Protein abundance in Saccharomyces cerevisiae grown on glucose through a synchronized cell cycle (1 to 370 of 2963)

Budding yeast (strain CEN.PK113-7D lacking BAR1) was grown in minimal medium with glucose as the only carbon source, synchronized by cell-cycle arrest and release, and sampled at time points spanning the G1, S and G2/M phases. Whole-cell protein was measured by LC-MS/MS, and all time points are pooled here to give an overall picture of the proteome. On glucose, yeast ferments sugar to ethanol, even in the presence of oxygen.

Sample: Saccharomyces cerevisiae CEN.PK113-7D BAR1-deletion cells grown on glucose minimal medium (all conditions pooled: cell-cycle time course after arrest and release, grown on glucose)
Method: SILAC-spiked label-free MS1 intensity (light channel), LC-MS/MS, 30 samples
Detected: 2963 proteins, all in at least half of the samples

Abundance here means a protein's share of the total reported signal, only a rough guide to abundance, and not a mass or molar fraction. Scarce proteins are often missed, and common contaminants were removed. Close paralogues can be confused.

ENO2 (Enolase 2) [P00925]: 4.1%; TDH3 (Glyceraldehyde-3-phosphate dehydrogenase 3) [P00359]: 2.8%; PDC1 (Pyruvate decarboxylase isozyme 1) [P06169]: 2.4%; TEF1 (Elongation factor 1-alpha) [P02994]: 2.2%; MET6 (5-methyltetrahydropteroyltriglutamate--homocysteine methyltransferase) [P05694]: 2.1%; FBA1 (Fructose-bisphosphate aldolase) [P14540]: 1.9%; PGK1 (Phosphoglycerate kinase) [P00560]: 1.5%; SSA2 (Heat shock protein SSA2) [P10592]: 1.3%; CDC19 (Pyruvate kinase 1) [P00549]: 1.3%; RPL3 (Large ribosomal subunit protein uL3) [P14126]: 1.2%; GPM1 (Phosphoglycerate mutase 1) [P00950]: 1.2%; SSB1 (Ribosome-associated molecular chaperone SSB1) [P11484]: 1%; EFT1 (Elongation factor 2) [P32324]: 1%; YEF3 (Elongation factor 3A) [P16521]: 0.98%; ADH1 (Alcohol dehydrogenase 1) [P00330]: 0.95%; RPL2B/RPL2A (Large ribosomal subunit protein uL2B) [P0CX46]: 0.94%; RPS4B/RPS4A (Small ribosomal subunit protein eS4B) [P0CX36]: 0.9%; HSC82 (ATP-dependent molecular chaperone HSC82) [P15108]: 0.84%; RPL8B (Large ribosomal subunit protein eL8B) [P29453]: 0.78%; RPS9B (Small ribosomal subunit protein uS4B) [P05755]: 0.77%; SHM2 (Serine hydroxymethyltransferase, cytosolic) [P37291]: 0.76%; ALD6 (Magnesium-activated aldehyde dehydrogenase, cytosolic) [P54115]: 0.73%; RPS1B (Small ribosomal subunit protein eS1B) [P23248]: 0.68%; RPL7A (Large ribosomal subunit protein uL30A) [P05737]: 0.66%.
RPS6B/RPS6A (Small ribosomal subunit protein eS6B) [P0CX38]: 0.66%; RPL19B/RPL19A (Large ribosomal subunit protein eL19) [P0CX83]: 0.61%; TPI1 (Triosephosphate isomerase) [P00942]: 0.6%; RPL15B (Large ribosomal subunit protein eL15B) [P54780]: 0.59%; RPL10 (Large ribosomal subunit protein uL16) [P41805]: 0.58%; RPL27A/RPL27B (Large ribosomal subunit protein eL27A) [P0C2H6]: 0.57%; ILV5 (Ketol-acid reductoisomerase, mitochondrial) [P06168]: 0.57%; SAM2 (S-adenosylmethionine synthase 2) [P19358]: 0.56%; RPS8B/RPS8A (Small ribosomal subunit protein eS8B) [P0CX40]: 0.55%; RPS18B/RPS18A (Small ribosomal subunit protein uS13B) [P0CX56]: 0.55%; RPL26B (Large ribosomal subunit protein uL24B) [P53221]: 0.53%; RPL17B (Large ribosomal subunit protein uL22B) [P46990]: 0.52%; RPS22B/RPS22A (Small ribosomal subunit protein uS8B) [Q3E7Y3]: 0.52%; RPS17B (Small ribosomal subunit protein eS17B) [P14127]: 0.51%; RPL4A (Large ribosomal subunit protein uL4A) [P10664]: 0.51%; RPS24B/RPS24A (Small ribosomal subunit protein eS24B) [P0CX32]: 0.5%; SSE1 (Heat shock protein homolog SSE1) [P32589]: 0.5%; RPS11B/RPS11A (Small ribosomal subunit protein uS17B) [P0CX48]: 0.49%; RPS2 (Small ribosomal subunit protein uS5) [P25443]: 0.48%; RPL32 (Large ribosomal subunit protein eL32) [P38061]: 0.48%; MET17 (Homocysteine/cysteine synthase) [P06106]: 0.47%; RPL21A (Large ribosomal subunit protein eL21A) [Q02753]: 0.47%; RPL24A (Large ribosomal subunit protein eL24A) [P04449]: 0.47%; RPL9B (Large ribosomal subunit protein uL6B) [P51401]: 0.46%.
RPS7A (Small ribosomal subunit protein eS7A) [P26786]: 0.45%; RPS19A (Small ribosomal subunit protein eS19A) [P07280]: 0.45%; RPP0 (Large ribosomal subunit protein uL10) [P05317]: 0.45%; RPL11B/RPL11A (Large ribosomal subunit protein uL5B) [Q3E757]: 0.44%; RPS16B/RPS16A (Small ribosomal subunit protein uS9B) [P0CX52]: 0.44%; RPL16B (Large ribosomal subunit protein uL13B) [P26785]: 0.43%; ASC1 (Small ribosomal subunit protein RACK1) [P38011]: 0.43%; RPL6B (Large ribosomal subunit protein eL6B) [P05739]: 0.43%; RPL13B (Large ribosomal subunit protein eL13B) [P40212]: 0.42%; RPL14B (Large ribosomal subunit protein eL14B) [P38754]: 0.42%; RPL20B/RPL20A (Large ribosomal subunit protein eL20B) [P0CX24]: 0.4%; RPS3 (Small ribosomal subunit protein uS3) [P05750]: 0.4%; SAH1 (Adenosylhomocysteinase) [P39954]: 0.4%; STM1 (Suppressor protein STM1) [P39015]: 0.39%; RPS14A (Small ribosomal subunit protein uS11A) [P06367]: 0.39%; HYP2 (Eukaryotic translation initiation factor 5A-1) [P23301]: 0.38%; RPL35B/RPL35A (Large ribosomal subunit protein uL29B) [P0CX85]: 0.38%; RPL33A (Large ribosomal subunit protein eL33A) [P05744]: 0.37%; RPS12 (Small ribosomal subunit protein eS12) [P48589]: 0.36%; RPS20 (Small ribosomal subunit protein uS10) [P38701]: 0.36%; RPS23B/RPS23A (Small ribosomal subunit protein uS12B) [P0CX30]: 0.35%; RPL25 (Large ribosomal subunit protein uL23) [P04456]: 0.34%; GDH1 (NADP-specific glutamate dehydrogenase 1) [P07262]: 0.34%; GPP1 (Glycerol-1-phosphate phosphohydrolase 1) [P41277]: 0.34%.
CPR1 (Peptidyl-prolyl cis-trans isomerase) [P14832]: 0.34%; RPL12B/RPL12A (Large ribosomal subunit protein uL11B) [P0CX54]: 0.33%; RPL5 (Large ribosomal subunit protein uL18) [P26321]: 0.33%; PGI1 (Glucose-6-phosphate isomerase) [P12709]: 0.31%; LYS20 (Homocitrate synthase, cytosolic isozyme) [P48570]: 0.31%; SSC1 (Import motor subunit, mitochondrial) [P0CS90]: 0.31%; RPL36B (Large ribosomal subunit protein eL36B) [O14455]: 0.31%; IPP1 (Inorganic pyrophosphatase) [P00817]: 0.3%; RPL34A (Large ribosomal subunit protein eL34A) [P87262]: 0.3%; ACT1 (Actin) [P60010]: 0.3%; EFB1 (Elongation factor 1-beta) [P32471]: 0.29%; ADE17 (Bifunctional purine biosynthesis protein ADE17) [P38009]: 0.29%; RPL31A (Large ribosomal subunit protein eL31A) [P0C2H8]: 0.29%; RPS25B (Small ribosomal subunit protein eS25B) [P0C0T4]: 0.28%; RPS5 (Small ribosomal subunit protein uS7) [P26783]: 0.27%; RPL28 (Large ribosomal subunit protein uL15) [P02406]: 0.27%; PAB1 (Polyadenylate-binding protein, cytoplasmic and nuclear) [P04147]: 0.27%; GND1 (6-phosphogluconate dehydrogenase, decarboxylating 1) [P38720]: 0.26%; TDH2 (Glyceraldehyde-3-phosphate dehydrogenase 2) [P00358]: 0.26%; RPL1B/RPL1A (Large ribosomal subunit protein uL1B) [P0CX44]: 0.26%; TY1B-PR1 (Transposon Ty1-PR1 Gag-Pol polyprotein) [P0C2I9]: 0.26%; RPL18B/RPL18A (Large ribosomal subunit protein eL18B) [P0CX50]: 0.25%; LYS9 (Saccharopine dehydrogenase [NADP(+), L-glutamate-forming]) [P38999]: 0.25%; FAS2 (Fatty acid synthase subunit alpha) [P19097]: 0.25%.
RPS27B/RPS27A (Small ribosomal subunit protein eS27B) [P38711]: 0.25%, seen in 29 of 30; MET5 (Sulfite reductase [NADPH] subunit beta) [P47169]: 0.25%; TIF1 (ATP-dependent RNA helicase eIF4A) [P10081]: 0.24%; TEF4 (Elongation factor 1-gamma 2) [P36008]: 0.24%; ACO1 (Aconitate hydratase, mitochondrial) [P19414]: 0.24%; HIS4 (Histidine biosynthesis trifunctional protein) [P00815]: 0.24%; HSP60 (Heat shock protein 60, mitochondrial) [P19882]: 0.23%; STI1 (Heat shock protein STI1) [P15705]: 0.23%; ARG1 (Argininosuccinate synthase) [P22768]: 0.23%; RPS13 (Small ribosomal subunit protein uS15) [P05756]: 0.22%; RPS15 (Small ribosomal subunit protein uS19) [Q01855]: 0.22%; PFK1 (ATP-dependent 6-phosphofructokinase subunit alpha) [P16861]: 0.22%; DLD3 (D-2-hydroxyglutarate--pyruvate transhydrogenase DLD3) [P39976]: 0.22%; PMA1 (Plasma membrane ATPase 1) [P05030]: 0.22%; RPL8A (Large ribosomal subunit protein eL8A) [P17076]: 0.21%; TKL1 (Transketolase 1) [P23254]: 0.21%; SAM1 (S-adenosylmethionine synthase 1) [P10659]: 0.21%; RPS10B (Small ribosomal subunit protein eS10B) [P46784]: 0.2%; ADE3 (C-1-tetrahydrofolate synthase, cytoplasmic) [P07245]: 0.2%; TMA19 (Translationally-controlled tumor protein homolog) [P35691]: 0.2%; BMH1 (Protein BMH1) [P29311]: 0.2%; VMA1 (V-type proton ATPase catalytic subunit A) [P17255]: 0.2%; RPL23B/RPL23A (Large ribosomal subunit protein uL14B) [P0CX42]: 0.19%; URA2 (Multifunctional protein URA2) [P07259]: 0.19%.
MCX1 (ATP-dependent clpX-like chaperone, mitochondrial) [P38323]: 0.19%; LEU1 (3-isopropylmalate dehydratase) [P07264]: 0.19%; RPL38 (Large ribosomal subunit protein eL38) [P49167]: 0.19%; RPS31 (Ubiquitin-ribosomal protein eS31 fusion protein) [P05759]: 0.19%; CPA2 (Carbamoyl phosphate synthase arginine-specific large chain) [P03965]: 0.19%; RPS26A (Small ribosomal subunit protein eS26A) [P39938]: 0.19%; ACS2 (Acetyl-coenzyme A synthetase 2) [P52910]: 0.19%; FAS1 (Fatty acid synthase subunit beta) [P07149]: 0.18%; GUS1 (Glutamate--tRNA ligase, cytoplasmic) [P46655]: 0.18%; ADE13 (Adenylosuccinate lyase) [Q05911]: 0.18%; ATP1 (ATP synthase subunit alpha, mitochondrial) [P07251]: 0.18%; SOD1 (Superoxide dismutase [Cu-Zn]) [P00445]: 0.18%; ENO1 (Enolase 1) [P00924]: 0.17%; TRP5 (Tryptophan synthase) [P00931]: 0.17%; AHP1 (Peroxiredoxin AHP1) [P38013]: 0.17%; RPL43B/RPL43A (Large ribosomal subunit protein eL43B) [P0CX26]: 0.17%; RPL16A (Large ribosomal subunit protein uL13A) [P26784]: 0.17%; KRS1 (Lysine--tRNA ligase, cytoplasmic) [P15180]: 0.16%; RPL30 (Large ribosomal subunit protein eL30) [P14120]: 0.16%; ATP2 (ATP synthase subunit beta, mitochondrial) [P00830]: 0.16%; YHB1 (Flavohemoprotein) [P39676]: 0.16%; HXK2 (Hexokinase-2) [P04807]: 0.15%; HOM6 (Homoserine dehydrogenase) [P31116]: 0.15%; CDC60 (Leucine--tRNA ligase, cytoplasmic) [P26637]: 0.15%.
PFK2 (ATP-dependent 6-phosphofructokinase subunit beta) [P16862]: 0.15%; CYS3 (Cystathionine gamma-lyase) [P31373]: 0.14%; SCP160 (Protein SCP160) [P06105]: 0.14%; ERG13 (Hydroxymethylglutaryl-CoA synthase) [P54839]: 0.14%; RPS28A (Small ribosomal subunit protein eS28A) [Q3E7X9]: 0.14%; LYS12 (Homoisocitrate dehydrogenase, mitochondrial) [P40495]: 0.14%; ADE6 (Phosphoribosylformylglycinamidine synthase) [P38972]: 0.14%; ADO1 (Adenosine kinase) [P47143]: 0.14%; HMF1 (Protein HMF1) [P40037]: 0.14%; ACC1 (Acetyl-CoA carboxylase) [Q00955]: 0.14%; ADK1 (Adenylate kinase) [P07170]: 0.14%; ILV3 (Dihydroxy-acid dehydratase, mitochondrial) [P39522]: 0.13%; RPP2A (Large ribosomal subunit protein P2A) [P05319]: 0.13%; RPS21B/RPS21A (Small ribosomal subunit protein eS21B) [Q3E754]: 0.13%; PDI1 (Protein disulfide-isomerase) [P17967]: 0.13%; HOM2 (Aspartate-semialdehyde dehydrogenase) [P13663]: 0.13%; RPS29A (Small ribosomal subunit protein uS14A) [P41057]: 0.13%; SSZ1 (Ribosome-associated complex subunit SSZ1) [P38788]: 0.13%; ZUO1 (Zuotin) [P32527]: 0.13%; TAL1 (Transaldolase) [P15019]: 0.13%; OLA1 (Obg-like ATPase 1) [P38219]: 0.13%; RPL42B/RPL42A (Large ribosomal subunit protein eL42B) [P0CX28]: 0.13%; GRS1 (Glycine--tRNA ligase 1, mitochondrial) [P38088]: 0.13%; RPP2B (Large ribosomal subunit protein P2B) [P02400]: 0.13%.
MET10 (Sulfite reductase [NADPH] flavoprotein component) [P39692]: 0.12%; LEU2 (3-isopropylmalate dehydrogenase) [P04173]: 0.12%; RPL6A (Large ribosomal subunit protein eL6A) [Q02326]: 0.12%; MET14 (Adenylyl-sulfate kinase) [Q02196]: 0.12%; ARO4 (Phospho-2-dehydro-3-deoxyheptonate aldolase, tyrosine-inhibited) [P32449]: 0.12%; ERG6 (Sterol 24-C-methyltransferase ERG6) [P25087]: 0.12%; RPL37B (Large ribosomal subunit protein eL37B) [P51402]: 0.12%; RPS30B/RPS30A (Small ribosomal subunit protein eS30B) [P0CX34]: 0.12%; ADE12 (Adenylosuccinate synthetase) [P80210]: 0.11%; ARO8 (Aromatic/aminoadipate aminotransferase 1) [P53090]: 0.11%; BFR1 (Nuclear segregation protein BFR1) [P38934]: 0.11%; CDC48 (Cell division control protein 48) [P25694]: 0.11%; ALA1 (Alanine--tRNA ligase, mitochondrial) [P40825]: 0.11%; ADE57 (Bifunctional purine biosynthetic protein ADE5,7) [P07244]: 0.11%; RPS7B (Small ribosomal subunit protein eS7B) [P48164]: 0.11%; GSP1 (GTP-binding nuclear protein GSP1/CNR1) [P32835]: 0.11%; GPD1 (Glycerol-3-phosphate dehydrogenase [NAD(+)] 1) [Q00055]: 0.11%; RPG1 (Eukaryotic translation initiation factor 3 subunit A) [P38249]: 0.11%; PYC1 (Pyruvate carboxylase 1) [P11154]: 0.11%; BAT1 (Branched-chain-amino-acid aminotransferase, mitochondrial) [P38891]: 0.11%; AAT2 (Aspartate aminotransferase, cytoplasmic) [P23542]: 0.11%; DPS1 (Aspartate--tRNA ligase, cytoplasmic) [P04802]: 0.11%; ADE1 (Phosphoribosylaminoimidazole-succinocarboxamide synthase) [P27616]: 0.11%; ILV2 (Acetolactate synthase catalytic subunit, mitochondrial) [P07342]: 0.11%.
GUA1 (GMP synthase [glutamine-hydrolyzing]) [P38625]: 0.11%; VAS1 (Valine--tRNA ligase, mitochondrial) [P07806]: 0.11%; LYS2 (L-2-aminoadipate reductase) [P07702]: 0.11%; RPL22A (Large ribosomal subunit protein eL22A) [P05749]: 0.11%, seen in 29 of 30; ARG5,6 (Protein ARG5,6, mitochondrial) [Q01217]: 0.11%; NOP1 (rRNA 2'-O-methyltransferase fibrillarin) [P15646]: 0.11%; IDP1 (Isocitrate dehydrogenase [NADP], mitochondrial) [P21954]: 0.1%; ZEO1 (Protein ZEO1) [Q08245]: 0.1%; ASN1 (Asparagine synthetase [glutamine-hydrolyzing] 1) [P49089]: 0.1%; NOP56 (Nucleolar protein 56) [Q12460]: 0.1%; PET9 (ADP,ATP carrier protein 2) [P18239]: 0.1%; KAR2 (Endoplasmic reticulum chaperone BiP) [P16474]: 0.1%; ERG20 (Farnesyl pyrophosphate synthase) [P08524]: 0.1%; THR4 (Threonine synthase) [P16120]: 0.1%; CYS4 (Cystathionine beta-synthase) [P32582]: 0.097%; SSA1 (Heat shock protein SSA1) [P10591]: 0.097%; THS1 (Threonine--tRNA ligase, cytoplasmic) [P04801]: 0.096%; ARG3 (Ornithine carbamoyltransferase) [P05150]: 0.095%; SER1 (Phosphoserine aminotransferase) [P33330]: 0.095%; RPS1A (Small ribosomal subunit protein eS1A) [P33442]: 0.094%; PSA1 (Mannose-1-phosphate guanyltransferase) [P41940]: 0.094%; HSP104 (Heat shock protein 104) [P31539]: 0.093%; GLN1 (Glutamine synthetase) [P32288]: 0.093%; ALD4 (Potassium-activated aldehyde dehydrogenase, mitochondrial) [P46367]: 0.092%.
QCR2 (Cytochrome b-c1 complex subunit 2, mitochondrial) [P07257]: 0.092%; ACO2 (Homocitrate dehydratase, mitochondrial) [P39533]: 0.091%; RPS29B (Small ribosomal subunit protein uS14B) [P41058]: 0.089%; YHR020W (Putative proline--tRNA ligase YHR020W) [P38708]: 0.088%; DED81 (Asparagine--tRNA ligase, cytoplasmic) [P38707]: 0.087%; MET3 (Sulfate adenylyltransferase) [P08536]: 0.087%; HTB1 (Histone H2B.1) [P02293]: 0.086%; RNR4 (Ribonucleoside-diphosphate reductase small chain 2) [P49723]: 0.083%; SER33 (D-3-phosphoglycerate dehydrogenase 2) [P40510]: 0.083%; SES1 (Serine--tRNA ligase, cytoplasmic) [P07284]: 0.081%; RPL15A (Large ribosomal subunit protein eL15A) [P05748]: 0.081%; VMA2 (V-type proton ATPase subunit B) [P16140]: 0.081%; SGT2 (Small glutamine-rich tetratricopeptide repeat-containing protein 2) [Q12118]: 0.08%; POR1 (Non-selective voltage-gated ion channel 1) [P04840]: 0.08%; MBF1 (Multiprotein-bridging factor 1) [O14467]: 0.08%; PIL1 (Sphingolipid long chain base-responsive protein PIL1) [P53252]: 0.08%; ILS1 (Isoleucine--tRNA ligase, cytoplasmic) [P09436]: 0.079%; LPD1 (Dihydrolipoyl dehydrogenase, mitochondrial) [P09624]: 0.079%; CDS1 (Phosphatidate cytidylyltransferase) [P38221]: 0.079%; RPS19B (Small ribosomal subunit protein eS19B) [P07281]: 0.077%; IMD3 (Inosine-5'-monophosphate dehydrogenase 3) [P50095]: 0.075%; RPP1A (Large ribosomal subunit protein P1A) [P05318]: 0.075%; EGD2 (Nascent polypeptide-associated complex subunit alpha) [P38879]: 0.075%; ERG10 (Acetyl-CoA acetyltransferase) [P41338]: 0.075%.
LYS1 (Saccharopine dehydrogenase [NAD(+), L-lysine-forming]) [P38998]: 0.074%; EGD1 (Nascent polypeptide-associated complex subunit beta-1) [Q02642]: 0.073%; HOM3 (Aspartokinase) [P10869]: 0.073%; RPL39 (Large ribosomal subunit protein eL39) [P04650]: 0.073%; TSA1 (Peroxiredoxin TSA1) [P34760]: 0.073%; ZWF1 (Glucose-6-phosphate 1-dehydrogenase) [P11412]: 0.072%; YDJ1 (Mitochondrial protein import protein MAS5) [P25491]: 0.072%; ASN2 (Asparagine synthetase [glutamine-hydrolyzing] 2) [P49090]: 0.07%; VMA4 (V-type proton ATPase subunit E) [P22203]: 0.07%; GLN4 (Glutamine--tRNA ligase) [P13188]: 0.069%; YDR341C (Arginine--tRNA ligase, cytoplasmic) [Q05506]: 0.068%; TIF5 (Eukaryotic translation initiation factor 5) [P38431]: 0.067%; NOP58 (Nucleolar protein 58) [Q12499]: 0.067%; ARB1 (ABC transporter ATP-binding protein ARB1) [P40024]: 0.065%; FRS2 (Phenylalanine--tRNA ligase alpha subunit) [P15625]: 0.065%; RPL37A (Large ribosomal subunit protein eL37A) [P49166]: 0.064%; LYS4 (Homoaconitase, mitochondrial) [P49367]: 0.063%; PRT1 (Eukaryotic translation initiation factor 3 subunit B) [P06103]: 0.063%; ARO1 (Pentafunctional AROM polypeptide) [P08566]: 0.063%; ARG7 (Arginine biosynthesis bifunctional protein ArgJ, mitochondrial) [Q04728]: 0.062%; ADE2 (Phosphoribosylaminoimidazole carboxylase) [P21264]: 0.062%; HIS7 (Imidazole glycerol phosphate synthase hisHF) [P33734]: 0.061%; FUN12 (Eukaryotic translation initiation factor 5B) [P39730]: 0.061%; CLU1 (Clustered mitochondria protein 1) [Q03690]: 0.06%.
HHF1 (Histone H4) [P02309]: 0.06%; HIS1 (ATP phosphoribosyltransferase) [P00498]: 0.06%; ARO2 (Chorismate synthase ARO2) [P28777]: 0.06%; YMR226C (NADP-dependent 3-hydroxy acid dehydrogenase) [Q05016]: 0.06%; IDH1 (Isocitrate dehydrogenase [NAD] subunit 1, mitochondrial) [P28834]: 0.059%; DED1 (ATP-dependent RNA helicase DED1) [P06634]: 0.059%; MIR1 (Mitochondrial phosphate carrier protein) [P23641]: 0.058%; CCT5 (T-complex protein 1 subunit epsilon) [P40413]: 0.058%; HSP10 (10 kDa heat shock protein, mitochondrial) [P38910]: 0.058%; ARC1 (tRNA-aminoacylation cofactor ARC1) [P46672]: 0.058%; COF1 (Cofilin) [Q03048]: 0.058%; SDH1 (Succinate dehydrogenase [ubiquinone] flavoprotein subunit, mitochondrial) [Q00711]: 0.056%; ARG4 (Argininosuccinate lyase) [P04076]: 0.056%; TIF4631 (Eukaryotic initiation factor 4F subunit p150) [P39935]: 0.056%; PRE6 (Proteasome subunit alpha type-4) [P40303]: 0.056%; RPS0A (Small ribosomal subunit protein uS2A) [P32905]: 0.055%; TYS1 (Tyrosine--tRNA ligase, cytoplasmic) [P36421]: 0.055%; CBF5 (H/ACA ribonucleoprotein complex subunit CBF5) [P33322]: 0.054%; OYE2 (NADPH dehydrogenase 2) [Q03558]: 0.054%; MAE1 (NAD-dependent malic enzyme, mitochondrial) [P36013]: 0.054%; FRS1 (Phenylalanine--tRNA ligase beta subunit) [P15624]: 0.054%; UBA1 (Ubiquitin-activating enzyme E1 1) [P22515]: 0.054%; GCD11 (Eukaryotic translation initiation factor 2 subunit gamma) [P32481]: 0.054%; SHM1 (Serine hydroxymethyltransferase, mitochondrial) [P37292]: 0.052%.
FPR1 (FK506-binding protein 1) [P20081]: 0.05%; SUB2 (ATP-dependent RNA helicase SUB2) [Q07478]: 0.05%; CIT1 (Citrate synthase, mitochondrial) [P00890]: 0.05%; ADH3 (Alcohol dehydrogenase 3, mitochondrial) [P07246]: 0.05%; ATP5 (ATP synthase subunit 5, mitochondrial) [P09457]: 0.05%; SUI2 (Eukaryotic translation initiation factor 2 subunit alpha) [P20459]: 0.05%; MTD1 (Methylenetetrahydrofolate dehydrogenase [NAD(+)]) [Q02046]: 0.049%; ALD5 (Aldehyde dehydrogenase 5, mitochondrial) [P40047]: 0.049%; ADH6 (NADP-dependent alcohol dehydrogenase 6) [Q04894]: 0.049%; PDA1 (Pyruvate dehydrogenase E1 component subunit alpha, mitochondrial) [P16387]: 0.049%; ADE4 (Amidophosphoribosyltransferase) [P04046]: 0.048%; SUP45 (Eukaryotic peptide chain release factor subunit 1) [P12385]: 0.048%; KAP123 (Importin subunit beta-4) [P40069]: 0.048%; BGL2 (Glucan 1,3-beta-glucosidase) [P15703]: 0.047%; ABF2 (ARS-binding factor 2, mitochondrial) [Q02486]: 0.047%; HXK1 (Hexokinase-1) [P04806]: 0.047%; TOM70 (Mitochondrial import receptor subunit TOM70) [P07213]: 0.047%; LYS21 (Homocitrate synthase, mitochondrial) [Q12122]: 0.046%; GLT1 (Glutamate synthase [NADH]) [Q12680]: 0.046%; HTS1 (Histidine--tRNA ligase, mitochondrial) [P07263]: 0.046%; YHM2 (Citrate/oxoglutarate carrier protein) [Q04013]: 0.046%; CCT3 (T-complex protein 1 subunit gamma) [P39077]: 0.046%; COR1 (Cytochrome b-c1 complex subunit 1, mitochondrial) [P07256]: 0.046%; SEC14 (SEC14 cytosolic factor) [P24280]: 0.046%.
MES1 (Methionine--tRNA ligase, cytoplasmic) [P00958]: 0.045%; HSP78 (Heat shock protein 78, mitochondrial) [P33416]: 0.045%; CDC33 (Eukaryotic translation initiation factor 4E) [P07260]: 0.045%; MVD1 (Diphosphomevalonate decarboxylase) [P32377]: 0.045%; SEC53 (Phosphomannomutase) [P07283]: 0.044%; TUF1 (Elongation factor Tu, mitochondrial) [P02992]: 0.044%; PMI40 (Mannose-6-phosphate isomerase) [P29952]: 0.043%; ILV1 (Threonine dehydratase, mitochondrial) [P00927]: 0.043%; GUK1 (Guanylate kinase) [P15454]: 0.043%; IDH2 (Isocitrate dehydrogenase [NAD] subunit 2, mitochondrial) [P28241]: 0.043%; RPL21B (Large ribosomal subunit protein eL21B) [Q12672]: 0.043%; CYC1 (Cytochrome c isoform 1) [P00044]: 0.042%; RPA190 (DNA-directed RNA polymerase I subunit RPA190) [P10964]: 0.042%; HTA2/HTA1 (Histone H2A.2) [P04912]: 0.041%; NSR1 (Nuclear localization sequence-binding protein) [P27476]: 0.041%; GVP36 (Protein GVP36) [P40531]: 0.041%; CCT8 (T-complex protein 1 subunit theta) [P47079]: 0.041%; HOS3 (Histone deacetylase HOS3) [Q02959]: 0.041%; TRR1 (Thioredoxin reductase 1) [P29509]: 0.04%; RPL24B (Large ribosomal subunit protein eL24B) [P24000]: 0.04%; LAT1 (Dihydrolipoyllysine-residue acetyltransferase component of pyruvate dehydrogenase complex, mitochondrial) [P12695]: 0.04%; SPE3 (Spermidine synthase SPE3) [Q12074]: 0.04%; DYS1 (Deoxyhypusine synthase) [P38791]: 0.04%; RPL14A (Large ribosomal subunit protein eL14A) [P36105]: 0.04%.
RRP5 (rRNA biogenesis protein RRP5) [Q05022]: 0.04%; HNT1 (Adenosine 5'-monophosphoramidase HNT1) [Q04344]: 0.039%; GFA1 (Glutamine--fructose-6-phosphate aminotransferase [isomerizing]) [P14742]: 0.039%; TRX2 (Thioredoxin-2) [P22803]: 0.039%; MET22 (3'(2'),5'-bisphosphate nucleotidase) [P32179]: 0.039%; SNU13 (13 kDa ribonucleoprotein-associated protein) [P39990]: 0.038%; UTP9 (U3 small nucleolar RNA-associated protein 9) [P38882]: 0.038%; TRX1 (Thioredoxin-1) [P22217]: 0.038%; SUP35 (Eukaryotic peptide chain release factor GTP-binding subunit) [P05453]: 0.038%; KES1 (Oxysterol-binding protein homolog 4) [P35844]: 0.038%; TRP3 (Multifunctional tryptophan biosynthesis protein) [P00937]: 0.037%; RLI1 (Translation initiation factor RLI1) [Q03195]: 0.037%; CCT4 (T-complex protein 1 subunit delta) [P39078]: 0.037%; SBP1 (Single-stranded nucleic acid-binding protein) [P10080]: 0.037%; CHC1 (Clathrin heavy chain) [P22137]: 0.037%; APA1 (Protein APA1) [P16550]: 0.036%; PDB1 (Pyruvate dehydrogenase E1 component subunit beta, mitochondrial) [P32473]: 0.036%; LEU4 (2-isopropylmalate synthase) [P06208]: 0.036%; RPT6 (26S proteasome regulatory subunit 8 homolog) [Q01939]: 0.036%; TIF3 (Eukaryotic translation initiation factor 4B) [P34167]: 0.036%; VPS1 (Vacuolar protein sorting-associated protein 1) [P21576]: 0.035%; YLR179C (Uncharacterized protein YLR179C) [Q06252]: 0.035%; NEW1 ([NU+] prion formation protein 1) [Q08972]: 0.035%; PRO2 (Gamma-glutamyl phosphate reductase) [P54885]: 0.035%.
YRB1 (Ran-specific GTPase-activating protein 1) [P41920]: 0.035%; ATP7 (ATP synthase subunit d, mitochondrial) [P30902]: 0.035%; SER3 (D-3-phosphoglycerate dehydrogenase 1) [P40054]: 0.035%; PYP1 (Polyol phosphate phosphatase PYP1) [P53981]: 0.035%; TIF34 (Eukaryotic translation initiation factor 3 subunit I) [P40217]: 0.034%; YNL247W (Cysteine--tRNA ligase) [P53852]: 0.034%; RPL40B/RPL40A/UBI4 (Ubiquitin-ribosomal protein eL40B fusion protein) [P0CH09]: 0.034%; VMA10 (V-type proton ATPase subunit G) [P48836]: 0.034%; MCR1 (NADH-cytochrome b5 reductase 2) [P36060]: 0.034%; BMH2 (Protein BMH2) [P34730]: 0.034%.

Glycolytic enzymes head the list (enolase ENO2, GAPDH TDH3, aldolase FBA1, PGK1, pyruvate kinase CDC19), together with pyruvate decarboxylase PDC1 and alcohol dehydrogenase ADH1, the two fermentative steps that turn pyruvate into ethanol. Translation elongation factors and many ribosomal proteins follow, as expected for fast-growing cells. MET6 and SAM2 rank high, reflecting methionine and S-adenosylmethionine synthesis in a minimal medium without amino acids. Values are each protein's share of total measured intensity, not absolute amounts.